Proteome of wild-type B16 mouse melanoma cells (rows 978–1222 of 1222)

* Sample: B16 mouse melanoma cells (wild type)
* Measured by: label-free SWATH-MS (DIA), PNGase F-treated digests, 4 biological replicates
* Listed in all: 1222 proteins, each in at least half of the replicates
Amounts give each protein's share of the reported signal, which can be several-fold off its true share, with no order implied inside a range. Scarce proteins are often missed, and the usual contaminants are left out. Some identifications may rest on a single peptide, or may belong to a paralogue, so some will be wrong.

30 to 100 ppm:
* A0AAA9WUR9, SUMO-conjugating enzyme UBC9
* Aars1
* Aco2
* Adam17
* Adi1
* Ahcyl2/Ahcyl1
* Ahnak
* Aifm1
* Aldh5a1
* Ampd2
* Asns
* Atm
* Atp5mf
* Atp5pb
* Atp5pd
* Atp5po
* Atp6v0d1
* Atp6v1b2/Atp6v1b1
* Atxn2l
* Bag2
* Bcas2
* Blmh
* Blvrb
* Brd4
* Btaf1
* Bysl
* Cacna1b
* Cbx1
* Cd2ap
* Cdc73
* Celf1
* Chchd3
* Chd5/Chd4
* Chka
* Chtop
* Ciao2a
* Cmc1
* Copb2
* Cox6b1
* Crabp2
* Cse1l
* Ctcf
* Ctsl
* Czib
* Dab2
* Ddx5
* Decr1
* Dhx9
* Dnaja1
* Dnpep
* Dohh
* Dpf2
* Dusp3
* Echs1
* Eea1
* Eif5b
* Eny2
* Epb41l2
* Eprs1
* Ewsr1
* Exosc9
* Fbl
* Fhl3
* Fkbp10
* Fkbp6
* Gatc
* Gatd1
* Gdi2
* Gfm1
* Grcc10
* Gstm1
* Gtf2f1
* H2ac20/Hist2h2aa1
* H2bc21
* Hadha
* Hexb
* Hnrnpll
* Hp1bp3
* Hsd17b12
* Hspa2
* Hyou1
* Iap
* Ift25
* Immt
* Itga5
* Ivd
* Kctd15
* Ldb1
* Lgals9
* Lpp
* Lrrfip1
* Lyar
* Lypla2
* Man2b1
* Marcks
* Mcm6
* Mcm7
* Mdc1
* Mdp1
* Metap1
* Mkln1
* Mre11
* Msh6
* Msrb2
* Mtco2
* Mtpn
* Myef2
* Myh9
* Ndufa4
* Nmral1
* Nudt5
* P10404, MLV-related proviral Env polyprotein
* Pgd
* Pgrmc2
* Phb1
* Phldb1
* Phpt1
* Pitpna
* Plec
* Pmm1/Pmm2
* Poldip2
* Ppie
* Ppil3
* Ppp1r8
* Ppp2r1a
* Ppp5c
* Ppp6c
* Prkar1a
* Psmb7
* Psmc2
* Psmc6
* Psmd1
* Psmd7
* Psmd8
* Ptpn18
* Rab14
* Rab33b
* Rbm14
* Rcan1
* Rcc1
* Rpl18a
* Rplp0
* Rpn1
* Rps24
* S100a4
* S100b
* Sec22b
* Sec61b
* Sec62
* Sf3a1
* Sf3b5
* Skp1
* Slc25a3
* Suclg1
* Surf6
* Tcp1
* Tjp1
* Tln1
* Tmed10
* Tnks1bp1
* Top2a
* Tpm2
* Trir
* Uba52
* Ube2c
* Ube2n
* Ubl5
* Ubqln4
* Usp14
* Utp14a/Utp14b
* Vars1
* Vcl
* Vdac1
* Vdac2
* Wars1
* Yju2

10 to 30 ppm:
* Atp2a2
* Atxn2
* Carhsp1
* Cbr1
* Clns1a
* Cnn2
* Coa3
* Cpne3
* Cyb5r3
* Dlat
* Dync1h1
* Eif3b
* Fasn
* Gart
* Glb1
* Gnai1/Gnai2/Gnat1/…
* H2ax
* Hadhb
* Hdhd2
* Hmgn1
* Hmox1
* Iars1
* Kif5b
* Lgals3bp
* Lman1
* Metap2
* Mtch2
* Ncam1
* Nup93
* Pcyox1
* Pgls
* Plcb3
* Psmc5
* Psme2
* Ptpn11
* Rbms3/Rbms2/Rbms1
* Rnh1
* Rpl28
* Rpl32
* Rpl9
* Samhd1
* Scamp3
* Sfr1
* Sfswap
* Slc25a13
* Slc25a4
* Sucla2
* Swap70
* Tes
* Tubb6
* Uqcrc2
* Wdr4

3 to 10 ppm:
* Ak1
* Cers2
* D3Z2H2, Catenin (cadherin associated protein), delta 1
* Hmgcs1
* Mlycd
* Mthfd1
* Nsun2
* Otub1
* Psmd2
* Psrc1
* Ros1
* Sh3bgrl
* Ssr4
* Unc119b/Unc119
* Uqcrq
* Vasp
* Vmn2r71